== nme3 (Nucleoside diphosphate kinase 3), Danio rerio ==

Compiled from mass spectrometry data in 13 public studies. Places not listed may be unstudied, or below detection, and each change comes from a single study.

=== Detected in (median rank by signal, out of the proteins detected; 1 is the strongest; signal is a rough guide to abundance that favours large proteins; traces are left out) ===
- larval trunk [no. 42 of 5700 (1 study)]
- retina [no. 92 of 1300 (1 study)]
- atrium [no. 180 of 5300 (1 study)]
- ventricle [no. 270 of 5000 (1 study)]
- larva [no. 440 of 6000 (1 study)]
- eye [no. 360 of 1700 (2 studies, 160 to 560)]
- endothelial cells [no. 450 of 2000 (1 study)]
- PAC2 cells [no. 1300 of 6400 (1 study)]
- embryo [no. 2200 of 3800 (3 studies, 140 to 2900)]
- sperm [no. 3000 of 4700 (1 study)]

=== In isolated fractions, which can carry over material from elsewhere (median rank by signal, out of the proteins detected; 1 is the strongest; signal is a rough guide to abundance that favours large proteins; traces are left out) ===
- skeletal muscle, mitochondria [no. 240 of 1100 (1 study)]